# VTA1 – Vesicle trafficking 1 in Macaca fascicularis [A0A2K5V4G3]

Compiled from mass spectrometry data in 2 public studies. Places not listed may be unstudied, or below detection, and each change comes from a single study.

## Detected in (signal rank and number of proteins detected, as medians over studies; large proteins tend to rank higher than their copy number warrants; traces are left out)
* spinal cord | no. 1100 of 5200 (1 study)
* cerebral cortex | no. 1400 of 5300 (1 study)

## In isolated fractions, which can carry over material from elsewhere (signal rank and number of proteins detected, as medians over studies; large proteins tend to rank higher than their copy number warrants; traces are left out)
* cerebral cortex, synaptosomes | no. 970 of 7900 (1 study)